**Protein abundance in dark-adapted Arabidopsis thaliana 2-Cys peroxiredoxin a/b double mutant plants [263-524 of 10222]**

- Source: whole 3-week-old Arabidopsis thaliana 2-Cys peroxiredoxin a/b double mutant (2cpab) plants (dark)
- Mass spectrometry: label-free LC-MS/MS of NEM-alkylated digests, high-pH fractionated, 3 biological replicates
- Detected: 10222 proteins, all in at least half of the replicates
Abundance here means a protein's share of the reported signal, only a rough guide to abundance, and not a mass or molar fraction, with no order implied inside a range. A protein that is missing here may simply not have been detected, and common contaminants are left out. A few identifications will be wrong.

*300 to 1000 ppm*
symbol	name
4CLL9	4-coumarate--CoA ligase-like 9
AAC1	ADP,ATP carrier protein 1, mitochondrial
ABCI6	ABC transporter I family member 6, chloroplastic
ACLB-1	ATP-citrate synthase beta chain protein 1
ACT7	Actin-7
ADO3	Adagio protein 3
AGP31	Non-classical arabinogalactan protein 31
AGT1	Serine--glyoxylate aminotransferase
AHA2	ATPase 2, plasma membrane-type
AIG2B	Protein AIG2 B
ANN1	Annexin D1
AOR	NADPH-dependent alkenal/one oxidoreductase, chloroplastic
APX3	L-ascorbate peroxidase 3
APXT	L-ascorbate peroxidase T, chloroplastic
ARFA1B	ADP-ribosylation factor
ARP1	Large ribosomal subunit protein uL3z
ASP5	Aspartate aminotransferase, chloroplastic
AT1G16080	Nuclear protein
At1g30230	Elongation factor 1-delta 1
At1g33590	Receptor like protein
At1g49750	AT1G49750 protein
At1g53240	Malate dehydrogenase 1, mitochondrial
At1g62640	Beta-ketoacyl-[acyl-carrier-protein] synthase III, chloroplastic
At1g63770	Peptidase M1 family protein
AT1G74730	Transmembrane protein, putative (DUF1118)
At1g78830	EP1-like glycoprotein 2
At1g78850	EP1-like glycoprotein 3
At2g21530	At2g21530
At2g35410	Putative chloroplast RNA binding protein
At3g02730	Thioredoxin F1, chloroplastic
At3g08740	Elongation factor P (EF-P) family protein
At3g16530	Lectin-like protein At3g16530
At3g47520	Malate dehydrogenase, chloroplastic
At3g52300	ATP synthase subunit d, mitochondrial
At3g62530	ARM repeat superfamily protein
At3g63540	Thylakoid lumenal 19 kDa protein, chloroplastic
At4g10480	Nascent polypeptide-associated complex subunit alpha-like protein 4
At4g13360	3-hydroxyisobutyryl-CoA hydrolase-like protein 3, mitochondrial
At4g27700	Rhodanese-like domain-containing protein 14, chloroplastic
At4g30010	AT4g30010/F6G3_40
At5g02240	Uncharacterized protein At5g02240
AT5G03430	Phosphoadenosine phosphosulfate (PAPS) reductase family protein
At5g20200	Nucleoporin-like protein
At5g26290	TRAF-like family protein
At5g47190	Large ribosomal subunit protein bL19cy
At5g50840	Alpha-taxilin-like protein
ATP1	Probable pterin-4-alpha-carbinolamine dehydratase, chloroplastic
ATS1	Glycerol-3-phosphate acyltransferase, chloroplastic
ATX1	Copper transport protein ATX1
BAM3	Beta-amylase 3, chloroplastic
BCA4	Beta carbonic anhydrase 4
BRR2A	DExH-box ATP-dependent RNA helicase DExH12
BTR1	Protein BTR1
BXL6	Probable beta-D-xylosidase 6
CAC3	Acetyl-coenzyme A carboxylase carboxyl transferase subunit alpha, chloroplastic
CAT3	Catalase-3
CBSX2	CBS domain-containing protein CBSX2, chloroplastic
CBSX3	CBS domain-containing protein CBSX3, mitochondrial
CCT2	T-complex protein 1 subunit beta
CFBP1	Fructose-1,6-bisphosphatase 1, chloroplastic
CHLI1	Magnesium-chelatase subunit ChlI-1, chloroplastic
CHLP	Geranylgeranyl diphosphate reductase, chloroplastic
CICDH	Cytosolic isocitrate dehydrogenase [NADP]
CLO	110 kDa U5 small nuclear ribonucleoprotein component CLO
CLPP4	ATP-dependent Clp protease proteolytic subunit 4, chloroplastic
CLPP6	ATP-dependent Clp protease proteolytic subunit 6, chloroplastic
CLPT2	ATP-dependent Clp protease ATP-binding subunit CLPT2, chloroplastic
CPGK2	Phosphoglycerate kinase
CPN60B2	Chaperonin 60 subunit beta 2, chloroplastic
CPX1	Coproporphyrinogen-III oxidase 1, chloroplastic
CRT2	Calreticulin-2
CuAOzeta	Amine oxidase [copper-containing] zeta, peroxisomal
DDB1B	DNA damage-binding protein 1b
DHAR1	Glutathione S-transferase DHAR1, mitochondrial
DJ1D	Protein DJ-1 homolog D
emb1129	30S ribosomal protein S17, chloroplastic
EMB1241	GrpE protein homolog
EMB2360	Glutathione reductase, chloroplastic
ENH1	Rubredoxin family protein
ENODL2	Early nodulin-like protein 2
F13G24.250	Wiskott-aldrich syndrome family protein, putative (DUF1118)
F5K20_290	AT3G53990 protein
F6N15.2	ARM repeat superfamily protein
FD2	Ferredoxin-2, chloroplastic
FDH	Formate dehydrogenase, mitochondrial
FKBP13	Peptidyl-prolyl cis-trans isomerase FKBP13, chloroplastic
FLA2	Fasciclin-like arabinogalactan protein 2
FLU	Tetratricopeptide repeat (TPR)-like superfamily protein
FQR1	NAD(P)H dehydrogenase (quinone) FQR1
FTRC	Ferredoxin-thioredoxin reductase catalytic chain, chloroplastic
GLDP1	Glycine dehydrogenase (decarboxylating) 1, mitochondrial
GLL23	Inactive GDSL esterase/lipase-like protein 23
GLT1	Glutamate synthase 1 [NADH], chloroplastic
GLU1	Ferredoxin-dependent glutamate synthase 1, chloroplastic/mitochondrial
GLYK	P-loop containing nucleoside triphosphate hydrolases superfamily protein
GPX1	Phospholipid hydroperoxide glutathione peroxidase 1, chloroplastic
GPX6	Probable phospholipid hydroperoxide glutathione peroxidase 6, mitochondrial
GRF10	14-3-3-like protein GF14 epsilon
GRF2	14-3-3-like protein GF14 omega
GRF3	14-3-3-like protein GF14 psi
GRF4	14-3-3-like protein GF14 phi
GRF9	14-3-3-like protein GF14 mu
GSA2	Glutamate-1-semialdehyde 2,1-aminomutase 2, chloroplastic
GSL-OH	Probable 2-oxoacid dependent dioxygenase
GSTU5	Glutathione S-transferase U5
HCF136	Photosystem II stability/assembly factor HCF136, chloroplastic
HCF244	Protein HIGH CHLOROPHYLL FLUORESCENCE PHENOTYPE 244, chloroplastic
HDT2	Histone deacetylase HDT2
HEMB1	Delta-aminolevulinic acid dehydratase 1, chloroplastic
HEMC	Porphobilinogen deaminase, chloroplastic
HEME2	Uroporphyrinogen decarboxylase 2, chloroplastic
HHL1	Protein HHL1, chloroplastic
HS1	Stress-response A/B barrel domain-containing protein HS1
HSP90-5	Heat shock protein 90-5, chloroplastic
HTR4	Histone H3.3
KTI4	Kunitz trypsin inhibitor 4
LEA26	At2g44060
LHCB4.3	Chlorophyll a-b binding protein CP29.3, chloroplastic
LIL3.2	Light-harvesting complex-like protein 3 isotype 2, chloroplastic
LOX2	Lipoxygenase 2, chloroplastic
LTP5	Non-specific lipid-transfer protein 5
MEE59	AT4g37300/C7A10_60
MET1	Protein MET1, chloroplastic
METK4	S-adenosylmethionine synthase 4
MOD1	Enoyl-[acyl-carrier-protein] reductase [NADH], chloroplastic
MORF9	Multiple organellar RNA editing factor 9, chloroplastic
MPPbeta	Probable mitochondrial-processing peptidase subunit beta, mitochondrial
MRF1	MA3 DOMAIN-CONTAINING TRANSLATION REGULATORY FACTOR 1
MRSA2	Peptide methionine sulfoxide reductase A2
MSD1	Superoxide dismutase [Mn] 1, mitochondrial
MSR4	Peptide methionine sulfoxide reductase A4, chloroplastic
MTHFR1	Methylenetetrahydrofolate reductase (NADH) 1
MUA22.2	Translocon-associated protein subunit beta
NAA15	Tetratricopeptide repeat (TPR)-containing protein
NADP-MDH	Malate dehydrogenase
NDPK3	Nucleoside diphosphate kinase III, chloroplastic/mitochondrial
NIR1	Ferredoxin--nitrite reductase, chloroplastic
NIT1	Nitrilase 1
NodGS	Nodulin/glutamine synthase-like protein
NRPB11	DNA-directed RNA polymerase, RBP11-like protein
NTF2B	Nuclear transport factor 2B
NUCL1	Nucleolin 1
OASB	Cysteine synthase, chloroplastic/chromoplastic
OBGL	GTP-binding protein OBGC, chloroplastic
OEP161	Outer envelope pore protein 16-1, chloroplastic
OEP163	Outer envelope pore protein 16-3, chloroplastic/mitochondrial
OMT1	Flavone 3'-O-methyltransferase 1
PAP11	Probable plastid-lipid-associated protein 11, chloroplastic
PAP3	Probable plastid-lipid-associated protein 3, chloroplastic
PAP6	Plastid-lipid-associated protein 6, chloroplastic
PAP8	Probable plastid-lipid-associated protein 8, chloroplastic
PAT2	AP-3 complex subunit beta
PCAP1	Plasma membrane-associated cation-binding protein 1
PDIL1-1	Protein disulfide isomerase-like 1-1
PDX11	Pyridoxal 5'-phosphate synthase subunit PDX1.1
PER12	Peroxidase 12
PETE	Plastocyanin minor isoform, chloroplastic
PGK3	Phosphoglycerate kinase 3, cytosolic
PGLP1A	Phosphoglycolate phosphatase 1A, chloroplastic
PHS1	Alpha-glucan phosphorylase 1
PIFI	Protein POST-ILLUMINATION CHLOROPHYLL FLUORESCENCE INCREASE, chloroplastic
PORB	Protochlorophyllide reductase B, chloroplastic
PORC	Protochlorophyllide reductase C, chloroplastic
PPC3-1.2	Probable protein phosphatase 2C 20
PPL1	PsbP-like protein 1, chloroplastic
PRF2	Profilin-2
PRPS6	Translation elongation factor EF1B/ribosomal protein S6 family protein
PRXIIB	Peroxiredoxin-2B
PRXIIF	Peroxiredoxin-2F, mitochondrial
psaA	Photosystem I P700 chlorophyll a apoprotein A1
PSAE1	Photosystem I reaction center subunit IV A, chloroplastic
PSB28	Photosystem II reaction center Psb28 protein
PSB33	Rieske (2Fe-2S) domain-containing protein
PSBQ1	Oxygen-evolving enhancer protein 3-1, chloroplastic
PSBR	Photosystem II 10 kDa polypeptide, chloroplastic
PTAC4	Plastid transcriptionally active 4
RBG5	Glycine-rich RNA-binding protein 5, mitochondrial
RBGA5	Glycine-rich RNA-binding protein 2
RGGB	RGG repeats nuclear RNA binding protein B
RPL10A	Large ribosomal subunit protein uL16z
RPL10AA	Large ribosomal subunit protein uL1z
RPL10AB	Large ribosomal subunit protein uL1y
RPL13AA	Large ribosomal subunit protein uL13z
RPL13AB	Large ribosomal subunit protein uL13y
RPL13D	Large ribosomal subunit protein eL13x
RPL17B	Large ribosomal subunit protein uL22y
RPL18C	Large ribosomal subunit protein eL18x
RPL19A	Large ribosomal subunit protein eL19x
RPL21	Large ribosomal subunit protein bL21c
rpl22	Large ribosomal subunit protein uL22c
rpl23-A	Large ribosomal subunit protein uL23cz/uL23cy
RPL27B	Large ribosomal subunit protein eL27y
RPL28	Large ribosomal subunit protein bL28c
RPL29	Large ribosomal subunit protein uL29c
RPL32A	Large ribosomal subunit protein eL32z
RPL34A	Large ribosomal subunit protein eL34z
RPL34B	Large ribosomal subunit protein eL34y
RPL35	Large ribosomal subunit protein bL35c
RPL35A	Large ribosomal subunit protein uL29z
RPL36C	Large ribosomal subunit protein eL36x
RPL37AC	Large ribosomal subunit protein eL43y
RPL4	Large ribosomal subunit protein uL4c
RPL40A	Ubiquitin-ribosomal protein eL40z fusion protein
RPL5A	Large ribosomal subunit protein uL18z
RPL7AA	Large ribosomal subunit protein eL8z
RPL7AB	Large ribosomal subunit protein eL8y
RPL9B	Large ribosomal subunit protein uL6z/uL6y
RPP0B	Large ribosomal subunit protein uL10y
RPS1	Small ribosomal subunit protein bS1c
RPS10A	Small ribosomal subunit protein eS10z
RPS10C	Small ribosomal subunit protein eS10x
RPS11C	Small ribosomal subunit protein uS17x
rps14	Small ribosomal subunit protein uS14c
RPS14B	Small ribosomal subunit protein uS11y
RPS19A	Small ribosomal subunit protein eS19z
rps2	Small ribosomal subunit protein uS2c
RPS21B	Small ribosomal subunit protein eS21z
RPS23B	Small ribosomal subunit protein uS12y
RPS24B	Small ribosomal subunit protein eS24y
RPS26C	Small ribosomal subunit protein eS26x
RPS27AB	Ubiquitin-ribosomal protein eS31y fusion protein
RPS28C	Small ribosomal subunit protein eS28x
RPS29A	Small ribosomal subunit protein uS14z/uS14y/uS14x
RPS2A	Small ribosomal subunit protein uS5z
rps3	Small ribosomal subunit protein uS3c
RPS3AA	Small ribosomal subunit protein eS1z
RPS3AB	Small ribosomal subunit protein eS1y
RPS4A	Small ribosomal subunit protein eS4z
RPS4D	Small ribosomal subunit protein eS4x
RPS6B	Small ribosomal subunit protein eS6y
RPS7B	Small ribosomal subunit protein eS7y
RTNLB1	Reticulon-like protein B1
SAC7	Phosphoinositide phosphatase SAC7
SAHH1	Adenosylhomocysteinase 1
SDH6	Succinate dehydrogenase subunit 6, mitochondrial
SEC8	Exocyst complex component SEC8
SHM4	Serine hydroxymethyltransferase 4
SHM7	Serine hydroxymethyltransferase 7
SKU5	Monocopper oxidase-like protein SKU5
SMC5	Structural maintenance of chromosomes protein 5
SNG1	Sinapoylglucose 1
SSU1	3-isopropylmalate dehydratase small subunit 1
STIC2	Nucleoid-associated protein At2g24020, chloroplastic
STR9	Rhodanese-like domain-containing protein 9, chloroplastic
SYNC1	Asparagine--tRNA ligase, cytoplasmic 1
T12E18_90	AT3g54400/T12E18_90
T19K24.17	Molybdenum cofactor sulfurase family protein
TGG3	Putative myrosinase 3
TIC40	Protein TIC 40, chloroplastic
TIF3C1	Eukaryotic translation initiation factor 3 subunit C
TIL	Temperature-induced lipocalin-1
TPS19	Terpenoid synthase 19
TRX3	Thioredoxin H3
TUBB2	Tubulin beta-2 chain
TUBB6	Tubulin beta-6 chain
VDAC3	Mitochondrial outer membrane protein porin 3
VHA-A	V-type proton ATPase catalytic subunit A
VHA-C	V-type proton ATPase subunit C
VHA-E1	V-type proton ATPase subunit E1
YCF54	Protein YCF54, chloroplastic
YchF1	Obg-like ATPase 1
ZW9	At1g58270/F19C14_8